## exu Maternal protein exuperantia in Drosophila melanogaster

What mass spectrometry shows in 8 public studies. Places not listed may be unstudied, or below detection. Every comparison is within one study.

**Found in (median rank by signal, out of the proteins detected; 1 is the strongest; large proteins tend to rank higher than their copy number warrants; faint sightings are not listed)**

* testis | #33 of 5700 (1 study)
* whole body | #720 of 3100 (3 studies, 150 to 1500)
* prepupa | #2100 of 6900 (1 study)
* flight muscle | #1500 of 2200 (1 study)
* S2R+ cells | #2500 of 4200 (1 study)

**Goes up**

* whole third instar Drosophila melanogaster larvae | heterozygous atg2 mutation vs mtDNA mutator alone | 3.2-fold (n=4)
* whole third instar Drosophila melanogaster larvae | heterozygous dilp1 mutation vs mtDNA mutator alone | 2.6-fold (n=4)
* whole Drosophila melanogaster flies | germ-free vs conventionally reared | 1.7-fold (n=3)

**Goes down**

* fat body of third instar Drosophila melanogaster larvae | POLγ exonuclease-deficient mtDNA mutator vs tamas wild-type control | 1.9-fold (n=4)
* Drosophila melanogaster prepupae | Lsp2 knockdown vs control | 4.6-fold (n=6)
* Drosophila S2R+ cells | Fl(2)d knockdown vs lacZ control knockdown | 2-fold (n=4)
* Drosophila S2R+ cells | Virilizer knockdown vs lacZ control knockdown | 1.8-fold (n=4)